Protein content of IL-4-polarized (M2) human monocyte-derived macrophages, mock-treated 12 h [1-482 of 4345]

Human blood monocytes were differentiated with M-CSF and then exposed to interleukin-4 for two days, which produces alternatively activated (M2) macrophages associated with tissue repair. These mock-treated cells were collected 12 h after mock exposure as controls in a study of secreted SARS-CoV-2 ORF8.

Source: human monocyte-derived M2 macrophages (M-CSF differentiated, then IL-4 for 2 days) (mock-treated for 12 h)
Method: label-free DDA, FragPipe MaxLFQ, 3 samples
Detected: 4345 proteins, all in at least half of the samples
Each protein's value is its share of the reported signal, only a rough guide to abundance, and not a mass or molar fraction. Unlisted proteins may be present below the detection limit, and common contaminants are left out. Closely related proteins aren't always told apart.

Actin, cytoplasmic 1 (ACTB)	11%
Vimentin (VIM)	5.9%
Cathepsin B (CTSB)	1.7%
Transmembrane glycoprotein NMB (GPNMB)	1.5%
Cathepsin D (CTSD)	1.4%
Histone H4 (H4C1)	0.97%
Histone H3.1 (H3C1)	0.91%
Prosaposin (PSAP)	0.85%
Histone H2B type 1-K (H2BC12)	0.74%
Annexin A2 (ANXA2)	0.69%
Calreticulin (CALR)	0.63%
Histone H2A.Z (H2AZ1)	0.61%
HLA class II histocompatibility antigen, DR alpha chain (HLA-DRA)	0.6%
Thymosin beta-4 (TMSB4X)	0.58%
Gamma-interferon-inducible lysosomal thiol reductase (IFI30)	0.58%
Lysosome-associated membrane glycoprotein 1 (LAMP1)	0.56%
Ganglioside GM2 activator (GM2A)	0.5%
HLA class I histocompatibility antigen, A alpha chain (HLA-A)	0.45%
Protein disulfide-isomerase (P4HB)	0.45%
Tartrate-resistant acid phosphatase type 5 (ACP5)	0.45%
Pyruvate kinase PKM (PKM)	0.42%
Macrophage-capping protein (CAPG)	0.41%
Tubulin alpha-1C chain (TUBA1C)	0.39%
Elongation factor 1-alpha 1 (EEF1A1)	0.38%
Beta-2-microglobulin (B2M)	0.37%
HLA class II histocompatibility antigen, DP beta 1 chain (HLA-DPB1)	0.37%
HLA class II histocompatibility antigen, DP alpha 1 chain (HLA-DPA1)	0.36%
Calmodulin-1 (CALM1)	0.36%
Lysosomal acid lipase/cholesteryl ester hydrolase (LIPA)	0.36%
Glyceraldehyde-3-phosphate dehydrogenase (GAPDH)	0.34%
Cathepsin Z (CTSZ)	0.33%
Neuroblast differentiation-associated protein AHNAK (AHNAK)	0.33%
ADP/ATP translocase 2 (SLC25A5)	0.33%
Transferrin receptor protein 1 (TFRC)	0.32%
Myristoylated alanine-rich C-kinase substrate (MARCKS)	0.31%
Lymphocyte-specific protein 1 (LSP1)	0.31%
Integrin beta-2 (ITGB2)	0.31%
Alpha-enolase (ENO1)	0.3%
Cofilin-1 (CFL1)	0.3%
Beta-hexosaminidase subunit beta (HEXB)	0.27%
Calnexin (CANX)	0.26%
14-3-3 protein epsilon (YWHAE)	0.26%
Heat shock cognate 71 kDa protein (HSPA8)	0.25%
NPC intracellular cholesterol transporter 2 (NPC2)	0.25%
Aminopeptidase N (ANPEP)	0.25%
Synaptic vesicle membrane protein VAT-1 homolog (VAT1)	0.24%
Tubulin beta-6 chain (TUBB6)	0.23%
Tubulin beta chain (TUBB)	0.23%
Endoplasmic reticulum chaperone BiP (HSPA5)	0.23%
Plastin-2 (LCP1)	0.23%
Protein S100-A9 (S100A9)	0.23%
Myosin-9 (MYH9)	0.22%
Ras-related protein Rab-1A (RAB1A)	0.22%
Acid ceramidase (ASAH1)	0.21%
Histone H1.5 (H1-5)	0.21%
HLA class II histocompatibility antigen, DM beta chain (HLA-DMB)	0.21%
CD63 antigen (CD63)	0.21%
Peptidyl-prolyl cis-trans isomerase B (PPIB)	0.21%
Myosin light polypeptide 6 (MYL6)	0.2%
Protein disulfide-isomerase A3 (PDIA3)	0.2%
Cathepsin S (CTSS)	0.2%
Filamin-A (FLNA)	0.2%
Histone H2A type 1-B/E (H2AC4)	0.2%
Protein S100-A6 (S100A6)	0.2%
Ras-related protein Rab-7a (RAB7A)	0.19%
Annexin A5 (ANXA5)	0.19%
HLA class I histocompatibility antigen, B alpha chain (HLA-B)	0.19%
Tropomyosin alpha-4 chain (TPM4)	0.19%
Endoplasmin (HSP90B1)	0.19%
Ras-related protein Rab-3D (RAB3D)	0.19%
Ubiquitin-ribosomal protein eS31 fusion protein (RPS27A)	0.18%
Galectin-1 (LGALS1)	0.18%
ATP synthase F(1) complex subunit beta, mitochondrial (ATP5F1B)	0.18%
Heat shock protein HSP 90-alpha (HSP90AA1)	0.18%
Moesin (MSN)	0.18%
Heat shock 70 kDa protein 1A (HSPA1A)	0.17%
Protein disulfide-isomerase A6 (PDIA6)	0.17%
Macrosialin (CD68)	0.17%
Protein-glutamine gamma-glutamyltransferase 2 (TGM2)	0.17%
Dipeptidyl peptidase 1 (CTSC)	0.17%
14-3-3 protein zeta/delta (YWHAZ)	0.16%
Protein S100-A8 (S100A8)	0.16%
Histone H1.4 (H1-4)	0.16%
Integrin alpha-X (ITGAX)	0.16%
B-cell receptor-associated protein 31 (BCAP31)	0.16%
Large ribosomal subunit protein P2 (RPLP2)	0.15%
Cystatin-B (CSTB)	0.15%
CD9 antigen (CD9)	0.15%
N-acetylglucosamine-6-sulfatase (GNS)	0.15%
Annexin A1 (ANXA1)	0.15%
Procathepsin L (CTSL)	0.15%
Guanine nucleotide-binding protein G(i) subunit alpha-2 (GNAI2)	0.14%
Non-selective voltage-gated ion channel VDAC1 (VDAC1)	0.14%
Histone H3-7 (H3-7)	0.14%
Dolichyl-diphosphooligosaccharide--protein glycosyltransferase subunit 1 (RPN1)	0.14%
Guanine nucleotide-binding protein G(I)/G(S)/G(T) subunit beta-1 (GNB1)	0.14%
CD44 antigen (CD44)	0.14%
Phosphoglycerate kinase 1 (PGK1)	0.14%
Nucleophosmin (NPM1)	0.14%
Reticulon-4 (RTN4)	0.14%
Sterol 26-hydroxylase, mitochondrial (CYP27A1)	0.14%
ATP synthase F(1) complex subunit alpha, mitochondrial (ATP5F1A)	0.13%
Lysosome-associated membrane glycoprotein 2 (LAMP2)	0.13%
14-3-3 protein gamma (YWHAG)	0.13%
Lysozyme C (LYZ)	0.13%
Small ribosomal subunit protein uS11 (RPS14)	0.13%
Protein S100-A10 (S100A10)	0.13%
HLA class II histocompatibility antigen gamma chain (CD74)	0.13%
Plectin (PLEC)	0.12%
Adenylyl cyclase-associated protein 1 (CAP1)	0.12%
Thioredoxin (TXN)	0.12%
Ras-related protein Rap-1A (RAP1A)	0.12%
V-type proton ATPase subunit B, brain isoform (ATP6V1B2)	0.12%
Myeloid-derived growth factor (MYDGF)	0.12%
Endoplasmic reticulum resident protein 29 (ERP29)	0.12%
V-type proton ATPase catalytic subunit A (ATP6V1A)	0.12%
Gelsolin (GSN)	0.12%
Neutral cholesterol ester hydrolase 1 (NCEH1)	0.12%
Heterogeneous nuclear ribonucleoproteins A2/B1 (HNRNPA2B1)	0.12%
60 kDa heat shock protein, mitochondrial (HSPD1)	0.12%
Protein S100-A11 (S100A11)	0.11%
Cell division control protein 42 homolog (CDC42)	0.11%
Trifunctional enzyme subunit alpha, mitochondrial (HADHA)	0.11%
Profilin-1 (PFN1)	0.11%
Glutathione S-transferase omega-1 (GSTO1)	0.11%
Stomatin (STOM)	0.11%
Fructose-bisphosphate aldolase A (ALDOA)	0.11%
Actin-related protein 2/3 complex subunit 4 (ARPC4)	0.11%
Transaldolase (TALDO1)	0.11%
Adrenodoxin, mitochondrial (FDX1)	0.11%
EF-hand domain-containing protein D2 (EFHD2)	0.11%
Ras-related C3 botulinum toxin substrate 1 (RAC1)	0.11%
Fructose-1,6-bisphosphatase 1 (FBP1)	0.11%
Heterogeneous nuclear ribonucleoproteins C1/C2 (HNRNPC)	0.1%
Tripeptidyl-peptidase 1 (TPP1)	0.1%
Tissue alpha-L-fucosidase (FUCA1)	0.1%
HLA class I histocompatibility antigen, C alpha chain (HLA-C)	0.1%
Malate dehydrogenase, cytoplasmic (MDH1)	0.1%
Hsc70-interacting protein (ST13)	0.1%
Rho GDP-dissociation inhibitor 2 (ARHGDIB)	0.1%
Ras GTPase-activating-like protein IQGAP1 (IQGAP1)	0.099%
Neutral alpha-glucosidase AB (GANAB)	0.099%
Cytochrome c oxidase subunit 4 isoform 1, mitochondrial (COX4I1)	0.099%
Prelamin-A/C (LMNA)	0.099%
Pleckstrin homology domain-containing family O member 2 (PLEKHO2)	0.098%
Tryptophan--tRNA ligase, cytoplasmic (WARS1)	0.098%
Clathrin interactor 1 (CLINT1)	0.097%
Protein S100-A4 (S100A4)	0.097%
Clathrin heavy chain 1 (CLTC)	0.096%
Tubulin alpha-4A chain (TUBA4A)	0.096%
Triosephosphate isomerase (TPI1)	0.094%
F-actin-capping protein subunit alpha-1 (CAPZA1)	0.094%
Fatty acid-binding protein 5 (FABP5)	0.094%
Heat shock protein HSP 90-beta (HSP90AB1)	0.092%
Reticulon-3 (RTN3)	0.091%
Peroxiredoxin-1 (PRDX1)	0.091%
Tropomyosin alpha-3 chain (TPM3)	0.09%
Cytochrome b-245 light chain (CYBA)	0.089%
Ras-related C3 botulinum toxin substrate 2 (RAC2)	0.088%
Glucosidase 2 subunit beta (PRKCSH)	0.088%
Nucleoside diphosphate kinase A (NME1)	0.088%
Peptidyl-prolyl cis-trans isomerase A (PPIA)	0.088%
Stress-70 protein, mitochondrial (HSPA9)	0.087%
Malate dehydrogenase, mitochondrial (MDH2)	0.087%
Actin-related protein 2/3 complex subunit 2 (ARPC2)	0.086%
L-lactate dehydrogenase A chain (LDHA)	0.086%
Solute carrier family 25 member 3 (SLC25A3)	0.086%
Glutathione S-transferase 3, mitochondrial (MGST3)	0.086%
Aldehyde dehydrogenase 1A1 (ALDH1A1)	0.083%
Myosin regulatory light chain 12B (MYL12B)	0.083%
Protein disulfide-isomerase A4 (PDIA4)	0.082%
Alpha-actinin-1 (ACTN1)	0.082%
Transketolase (TKT)	0.081%
Heterogeneous nuclear ribonucleoprotein A1 (HNRNPA1)	0.081%
Heterogeneous nuclear ribonucleoprotein K (HNRNPK)	0.081%
Synaptogyrin-2 (SYNGR2)	0.081%
Trifunctional enzyme subunit beta, mitochondrial (HADHB)	0.081%
NADH-cytochrome b5 reductase 3 (CYB5R3)	0.08%
Ras-related protein Rab-5C (RAB5C)	0.08%
Receptor expression-enhancing protein 5 (REEP5)	0.08%
Golgi apparatus protein 1 (GLG1)	0.079%
Transforming protein RhoA (RHOA)	0.079%
Galectin-3 (LGALS3)	0.077%
Actin-related protein 2/3 complex subunit 3 (ARPC3)	0.077%
Coronin-1C (CORO1C)	0.076%
Core histone macro-H2A.1 (MACROH2A1)	0.076%
HLA class II histocompatibility antigen, DM alpha chain (HLA-DMA)	0.076%
NADPH oxidase 2 (CYBB)	0.076%
F-actin-capping protein subunit beta (CAPZB)	0.076%
Putative histone H2B type 2-C (H2BC20P)	0.075%
Leukotriene A-4 hydrolase (LTA4H)	0.074%
CD209 antigen (CD209)	0.074%
T-complex protein 1 subunit gamma (CCT3)	0.073%
Translocator protein (TSPO)	0.073%
Annexin A6 (ANXA6)	0.072%
Actin-related protein 2 (ACTR2)	0.072%
Ribonuclease inhibitor (RNH1)	0.072%
Clathrin light chain A (CLTA)	0.072%
Dolichyl-diphosphooligosaccharide--protein glycosyltransferase 48 kDa subunit (DDOST)	0.072%
Peroxisomal multifunctional enzyme type 2 (HSD17B4)	0.071%
6-phosphogluconate dehydrogenase, decarboxylating (PGD)	0.071%
Large ribosomal subunit protein P1 (RPLP1)	0.071%
LIM and SH3 domain protein 1 (LASP1)	0.071%
WD repeat-containing protein 1 (WDR1)	0.07%
Actin-related protein 3 (ACTR3)	0.07%
Lysosomal alpha-glucosidase (GAA)	0.07%
Actin-related protein 2/3 complex subunit 1B (ARPC1B)	0.07%
SH3 domain-binding glutamic acid-rich-like protein 3 (SH3BGRL3)	0.07%
Integrin alpha-M (ITGAM)	0.07%
Small ribosomal subunit protein eS4, X isoform (RPS4X)	0.07%
Ras-related protein Rab-10 (RAB10)	0.069%
ADP/ATP translocase 3 (SLC25A6)	0.069%
Src substrate cortactin (CTTN)	0.068%
Zinc transporter ZIP11 (SLC39A11)	0.068%
COP9 signalosome complex subunit 3 (COPS3)	0.068%
Actin-related protein 2/3 complex subunit 5 (ARPC5)	0.068%
Signal peptide peptidase (HM13)	0.067%
Galectin-9 (LGALS9)	0.067%
14-3-3 protein beta/alpha (YWHAB)	0.067%
Isocitrate dehydrogenase [NADP], mitochondrial (IDH2)	0.067%
Superoxide dismutase [Mn], mitochondrial (SOD2)	0.066%
Endoplasmic reticulum resident protein 44 (ERP44)	0.066%
Integrin beta-1 (ITGB1)	0.066%
Glucose-6-phosphate 1-dehydrogenase (G6PD)	0.065%
PHD and RING finger domain-containing protein 1 (PHRF1)	0.064%
Transmembrane emp24 domain-containing protein 10 (TMED10)	0.064%
Flavin reductase (NADPH) (BLVRB)	0.064%
Heterogeneous nuclear ribonucleoprotein U (HNRNPU)	0.063%
Transitional endoplasmic reticulum ATPase (VCP)	0.063%
V-type proton ATPase subunit d 1 (ATP6V0D1)	0.063%
Beta-hexosaminidase subunit alpha (HEXA)	0.063%
Citrate synthase, mitochondrial (CS)	0.063%
ADP-ribosylation factor 3 (ARF3)	0.063%
Large ribosomal subunit protein uL1 (RPL10A)	0.062%
PRA1 family protein 3 (ARL6IP5)	0.062%
Palmitoyl-protein thioesterase 1 (PPT1)	0.062%
Non-selective voltage-gated ion channel VDAC2 (VDAC2)	0.062%
Brain acid soluble protein 1 (BASP1)	0.062%
High mobility group protein B1 (HMGB1)	0.061%
Heat shock protein beta-1 (HSPB1)	0.06%
ATP-dependent zinc metalloprotease YME1L1 (YME1L1)	0.06%
Non-selective voltage-gated ion channel VDAC3 (VDAC3)	0.06%
Chloride intracellular channel protein 1 (CLIC1)	0.06%
Tubulin beta-4A chain (TUBB4A)	0.06%
ADP-ribosylation factor-like protein 6-interacting protein 1 (ARL6IP1)	0.06%
Heat shock protein 75 kDa, mitochondrial (TRAP1)	0.06%
5'-3' exonuclease PLD3 (PLD3)	0.059%
Fermitin family homolog 3 (FERMT3)	0.059%
Large ribosomal subunit protein eL15 (RPL15)	0.059%
Deoxynucleoside triphosphate triphosphohydrolase SAMHD1 (SAMHD1)	0.059%
HLA class II histocompatibility antigen, DRB1 beta chain (HLA-DRB1)	0.059%
Leukocyte elastase inhibitor (SERPINB1)	0.059%
Elongation factor 1-delta (EEF1D)	0.059%
Glutathione S-transferase P (GSTP1)	0.059%
Nucleoside diphosphate kinase B (NME2)	0.058%
Tyrosine-protein kinase HCK (HCK)	0.058%
LIM domain and actin-binding protein 1 (LIMA1)	0.058%
Legumain (LGMN)	0.058%
Adenosine deaminase 2 (ADA2)	0.058%
Ras-related protein Rab-11A (RAB11A)	0.058%
Leucine-rich repeat-containing protein 59 (LRRC59)	0.058%
Heterogeneous nuclear ribonucleoprotein D0 (HNRNPD)	0.057%
Prothymosin alpha (PTMA)	0.057%
Adenosylhomocysteinase (AHCY)	0.057%
Solute carrier family 35 member F6 (SLC35F6)	0.057%
Spectrin alpha chain, non-erythrocytic 1 (SPTAN1)	0.057%
Small ribosomal subunit protein eS1 (RPS3A)	0.057%
Guanine nucleotide-binding protein G(I)/G(S)/G(T) subunit beta-2 (GNB2)	0.057%
Vinculin (VCL)	0.056%
Glutamate dehydrogenase 1, mitochondrial (GLUD1)	0.055%
N-acetylneuraminate-9-phosphate synthase (NANS)	0.055%
Long-chain-fatty-acid--CoA ligase 1 (ACSL1)	0.055%
Monoglyceride lipase (MGLL)	0.055%
Small ribosomal subunit protein uS10 (RPS20)	0.054%
Large ribosomal subunit protein eL18 (RPL18)	0.054%
Pro-cathepsin H (CTSH)	0.054%
Calumenin (CALU)	0.054%
Transmembrane emp24 domain-containing protein 9 (TMED9)	0.053%
Superkiller complex protein 3 (SKIC3)	0.053%
Small ribosomal subunit protein uS5 (RPS2)	0.053%
Prohibitin-2 (PHB2)	0.053%
Catechol O-methyltransferase (COMT)	0.053%
Liver carboxylesterase 1 (CES1)	0.052%
Cation-dependent mannose-6-phosphate receptor (M6PR)	0.052%
Phosphoglycerate mutase 1 (PGAM1)	0.052%
V-type proton ATPase subunit E 1 (ATP6V1E1)	0.052%
F-actin-capping protein subunit alpha-2 (CAPZA2)	0.052%
Lysosomal alpha-mannosidase (MAN2B1)	0.052%
V-type proton ATPase 116 kDa subunit a 3 (TCIRG1)	0.052%
5'-3' exoribonuclease 2 (XRN2)	0.052%
Vesicle-associated membrane protein 8 (VAMP8)	0.052%
Very-long-chain enoyl-CoA reductase (TECR)	0.051%
Cytochrome c oxidase subunit 2 (MT-CO2)	0.051%
Eukaryotic initiation factor 4A-I (EIF4A1)	0.051%
Annexin A4 (ANXA4)	0.051%
Serine beta-lactamase-like protein LACTB, mitochondrial (LACTB)	0.051%
High mobility group protein HMG-I/HMG-Y (HMGA1)	0.051%
Ras-related protein Rap-1b (RAP1B)	0.05%
Sarcoplasmic/endoplasmic reticulum calcium ATPase 2 (ATP2A2)	0.05%
Very long-chain specific acyl-CoA dehydrogenase, mitochondrial (ACADVL)	0.05%
Zinc finger RNA-binding protein (ZFR)	0.05%
Eukaryotic translation initiation factor 5A-1 (EIF5A)	0.05%
Elongation factor Tu, mitochondrial (TUFM)	0.05%
Thioredoxin-dependent peroxide reductase, mitochondrial (PRDX3)	0.05%
Receptor-type tyrosine-protein phosphatase C (PTPRC)	0.05%
Large ribosomal subunit protein uL6 (RPL9)	0.05%
CD59 glycoprotein (CD59)	0.05%
Nucleolin (NCL)	0.05%
Cytochrome c oxidase subunit 5A, mitochondrial (COX5A)	0.049%
Cytosolic non-specific dipeptidase (CNDP2)	0.049%
Thymosin beta-10 (TMSB10)	0.049%
Large ribosomal subunit protein eL30 (RPL30)	0.049%
ATP synthase peripheral stalk subunit OSCP, mitochondrial (ATP5PO)	0.049%
Small ribosomal subunit protein uS3 (RPS3)	0.049%
Microsomal glutathione S-transferase 1 (MGST1)	0.048%
Eukaryotic translation initiation factor 4B (EIF4B)	0.048%
Adipocyte plasma membrane-associated protein (APMAP)	0.048%
Large ribosomal subunit protein uL10 (RPLP0)	0.048%
Rab GDP dissociation inhibitor beta (GDI2)	0.048%
Elongation factor 1-gamma (EEF1G)	0.048%
Transmembrane protein 33 (TMEM33)	0.048%
Sulfide:quinone oxidoreductase, mitochondrial (SQOR)	0.048%
Protein transport protein Sec61 subunit alpha isoform 1 (SEC61A1)	0.048%
Serine/arginine-rich splicing factor 3 (SRSF3)	0.048%
Coronin-1A (CORO1A)	0.047%
Large ribosomal subunit protein uL5 (RPL11)	0.047%
Lysosomal acid phosphatase (ACP2)	0.047%
Putative phospholipase B-like 2 (PLBD2)	0.046%
High affinity immunoglobulin epsilon receptor subunit gamma (FCER1G)	0.046%
Proteasome subunit alpha type-5 (PSMA5)	0.046%
DENN domain-containing protein 4C (DENND4C)	0.046%
ATP synthase peripheral stalk subunit d, mitochondrial (ATP5PD)	0.046%
Delta(3,5)-Delta(2,4)-dienoyl-CoA isomerase, mitochondrial (ECH1)	0.046%
Leukocyte surface antigen CD47 (CD47)	0.046%
Pyruvate carboxylase, mitochondrial (PC)	0.046%
Major vault protein (MVP)	0.046%
Catalase (CAT)	0.045%
Large ribosomal subunit protein eL22 (RPL22)	0.045%
Acyl carrier protein, mitochondrial (NDUFAB1)	0.045%
Peroxiredoxin-4 (PRDX4)	0.045%
Coactosin-like protein (COTL1)	0.045%
Small ribosomal subunit protein uS9 (RPS16)	0.045%
V-type proton ATPase subunit G 1 (ATP6V1G1)	0.045%
Elongation factor 1-beta (EEF1B2)	0.045%
Large ribosomal subunit protein eL20 (RPL18A)	0.045%
Large ribosomal subunit protein uL18 (RPL5)	0.044%
Heterogeneous nuclear ribonucleoprotein F (HNRNPF)	0.044%
Ras-related protein Rab-1B (RAB1B)	0.044%
Tapasin (TAPBP)	0.044%
Thioredoxin domain-containing protein 12 (TXNDC12)	0.044%
Macrophage mannose receptor 1 (MRC1)	0.044%
Large ribosomal subunit protein uL30 (RPL7)	0.044%
Serpin B6 (SERPINB6)	0.044%
X-ray repair cross-complementing protein 5 (XRCC5)	0.044%
Large ribosomal subunit protein eL6 (RPL6)	0.044%
Putative HLA class I histocompatibility antigen, alpha chain H (HLA-H)	0.043%
CD99 antigen (CD99)	0.043%
Isocitrate dehydrogenase [NADP] cytoplasmic (IDH1)	0.043%
3-ketoacyl-CoA thiolase, mitochondrial (ACAA2)	0.043%
Translationally-controlled tumor protein (TPT1)	0.043%
Ceramide transfer protein (CERT1)	0.043%
Lysosomal acid glucosylceramidase (GBA1)	0.043%
S-adenosylhomocysteine hydrolase-like protein 1 (AHCYL1)	0.042%
Small ribosomal subunit protein uS8 (RPS15A)	0.042%
ADP-ribosylation factor-like protein 8B (ARL8B)	0.042%
Proteasome activator complex subunit 1 (PSME1)	0.042%
Ras-related protein Rap-2b (RAP2B)	0.042%
Lysosomal protective protein (CTSA)	0.042%
Y-box-binding protein 1 (YBX1)	0.041%
Cytochrome b-c1 complex subunit 2, mitochondrial (UQCRC2)	0.041%
Rho GDP-dissociation inhibitor 1 (ARHGDIA)	0.041%
Heterogeneous nuclear ribonucleoprotein L (HNRNPL)	0.041%
CD81 antigen (CD81)	0.041%
ATP synthase peripheral stalk subunit b, mitochondrial (ATP5PB)	0.041%
Zyxin (ZYX)	0.041%
Neutrophil cytosol factor 2 (NCF2)	0.041%
Fructose-bisphosphate aldolase C (ALDOC)	0.041%
Heterogeneous nuclear ribonucleoprotein Q (SYNCRIP)	0.041%
HLA class II histocompatibility antigen, DQ beta 1 chain (HLA-DQB1)	0.04%
Alpha-2-macroglobulin receptor-associated protein (LRPAP1)	0.04%
Elongation factor 2 (EEF2)	0.04%
Lysosomal Pro-X carboxypeptidase (PRCP)	0.04%
Ferritin heavy chain (FTH1)	0.04%
Proteasome subunit alpha type-6 (PSMA6)	0.04%
Fatty acid-binding protein, heart (FABP3)	0.04%
Leukosialin (SPN)	0.04%
Glucose-6-phosphate isomerase (GPI)	0.04%
Heterogeneous nuclear ribonucleoprotein M (HNRNPM)	0.04%
Poly(rC)-binding protein 1 (PCBP1)	0.04%
Macrophage scavenger receptor types I and II (MSR1)	0.039%
Vesicle-associated membrane protein-associated protein A (VAPA)	0.039%
Long-chain-fatty-acid--CoA ligase 4 (ACSL4)	0.039%
Enoyl-CoA hydratase, mitochondrial (ECHS1)	0.039%
Small ribosomal subunit protein uS17 (RPS11)	0.039%
DNA-dependent protein kinase catalytic subunit (PRKDC)	0.039%
Large ribosomal subunit protein eL43 (RPL37A)	0.039%
Small ribosomal subunit protein eS6 (RPS6)	0.039%
Ragulator complex protein LAMTOR3 (LAMTOR3)	0.039%
Ferritin light chain (FTL)	0.038%
Extended synaptotagmin-1 (ESYT1)	0.038%
Large ribosomal subunit protein eL13 (RPL13)	0.038%
Cytochrome b-c1 complex subunit 1, mitochondrial (UQCRC1)	0.038%
Acidic leucine-rich nuclear phosphoprotein 32 family member A (ANP32A)	0.038%
Pyridoxal kinase (PDXK)	0.038%
Beta-actin-like protein 2 (ACTBL2)	0.038%
Vesicle-trafficking protein SEC22b (SEC22B)	0.038%
N-acetyl-D-glucosamine kinase (NAGK)	0.038%
Xaa-Pro dipeptidase (PEPD)	0.038%
Sideroflexin-3 (SFXN3)	0.037%
ATP synthase F(1) complex subunit gamma, mitochondrial (ATP5F1C)	0.037%
Translocon-associated protein subunit alpha (SSR1)	0.037%
Poly(rC)-binding protein 2 (PCBP2)	0.037%
Small ribosomal subunit protein uS13 (RPS18)	0.037%
Large ribosomal subunit protein uL4 (RPL4)	0.037%
ADP-dependent glucokinase (ADPGK)	0.037%
Coronin-2A (CORO2A)	0.037%
Translocon-associated protein subunit delta (SSR4)	0.037%
Splicing factor, proline- and glutamine-rich (SFPQ)	0.037%
Signal peptidase complex subunit 3 (SPCS3)	0.037%
Ubiquitin-like FUBI-ribosomal protein eS30 fusion protein (FAU)	0.037%
GTP-binding nuclear protein Ran (RAN)	0.036%
Prohibitin 1 (PHB1)	0.036%
Lysosome membrane protein 2 (SCARB2)	0.036%
Large ribosomal subunit protein eL14 (RPL14)	0.036%
Small ribosomal subunit protein uS2 (RPSA)	0.036%
Small ribosomal subunit protein uS4 (RPS9)	0.036%
Very-long-chain 3-oxoacyl-CoA reductase (HSD17B12)	0.036%
Target of Myb1 membrane trafficking protein (TOM1)	0.036%
Acyl-CoA-binding protein (DBI)	0.036%
Alpha-actinin-4 (ACTN4)	0.036%
2,4-dienoyl-CoA reductase [(3E)-enoyl-CoA-producing], mitochondrial (DECR1)	0.036%
Small ribosomal subunit protein eS8 (RPS8)	0.036%
Large ribosomal subunit protein uL11 (RPL12)	0.035%
Protein SET (SET)	0.035%
Voltage-gated monoatomic cation channel TMEM109 (TMEM109)	0.035%
Heterogeneous nuclear ribonucleoprotein A3 (HNRNPA3)	0.035%
Hematopoietic lineage cell-specific protein (HCLS1)	0.035%
Staphylococcal nuclease domain-containing protein 1 (SND1)	0.035%
Cytochrome c1, heme protein, mitochondrial (CYC1)	0.035%
Large ribosomal subunit protein uL24 (RPL26)	0.035%
Proteasomal ubiquitin receptor ADRM1 (ADRM1)	0.035%
C5a anaphylatoxin chemotactic receptor 1 (C5AR1)	0.035%
Polypyrimidine tract-binding protein 1 (PTBP1)	0.034%
Sterol O-acyltransferase 1 (SOAT1)	0.034%
Small ribosomal subunit protein uS15 (RPS13)	0.034%
Tyrosine-protein kinase Fgr (FGR)	0.034%
Cold shock domain-containing protein E1 (CSDE1)	0.034%
Small ribosomal subunit protein eS25 (RPS25)	0.034%
Sodium/potassium-transporting ATPase subunit alpha-1 (ATP1A1)	0.034%
NEDD8-activating enzyme E1 catalytic subunit (UBA3)	0.034%
Apolipoprotein E (APOE)	0.034%
NPC intracellular cholesterol transporter 1 (NPC1)	0.033%
Junctional adhesion molecule A (F11R)	0.033%
Large ribosomal subunit protein uL3 (RPL3)	0.033%
3-beta-hydroxysteroid-Delta(8),Delta(7)-isomerase (EBP)	0.033%
Probable serine carboxypeptidase CPVL (CPVL)	0.033%
Dolichyl-diphosphooligosaccharide--protein glycosyltransferase subunit 2 (RPN2)	0.033%
Parkinson disease protein 7 (PARK7)	0.033%
Apolipoprotein B receptor (APOBR)	0.033%
P2X purinoceptor 4 (P2RX4)	0.033%
Matrin-3 (MATR3)	0.033%
Tyrosine-protein phosphatase non-receptor type substrate 1 (SIRPA)	0.033%
Small ribosomal subunit protein eS7 (RPS7)	0.033%
Phosphatidylinositol 4-kinase type 2-alpha (PI4K2A)	0.033%
Perilipin-2 (PLIN2)	0.033%
Transmembrane and coiled-coil domain-containing protein 3 (TMCO3)	0.033%
Ras-related protein Rab-8A (RAB8A)	0.033%
Thymidine phosphorylase (TYMP)	0.033%
Epoxide hydrolase 1 (EPHX1)	0.033%
Syntenin-1 (SDCBP)	0.032%
Transient receptor potential cation channel subfamily V member 2 (TRPV2)	0.032%
Large ribosomal subunit protein eL19 (RPL19)	0.032%
Progranulin (GRN)	0.032%
Heterogeneous nuclear ribonucleoprotein H2 (HNRNPH2)	0.032%
Small ribosomal subunit protein RACK1 (RACK1)	0.032%
Mitochondrial carrier homolog 2 (MTCH2)	0.032%
Glutathione peroxidase 1 (GPX1)	0.032%
DNA repair nuclease/redox regulator APEX1 (APEX1)	0.032%
Talin-1 (TLN1)	0.032%
Ragulator complex protein LAMTOR1 (LAMTOR1)	0.032%
ATP synthase F(1) complex subunit delta, mitochondrial (ATP5F1D)	0.032%
Platelet factor 4 (PF4)	0.032%

The most abundant proteins are dominated by cytoskeleton and lysosomal machinery, such as cathepsins B, D and Z, prosaposin, tartrate-resistant acid phosphatase (ACP5) and lysosomal acid lipase. The interferon-γ-induced GTPase GBP1 does not appear among the top entries.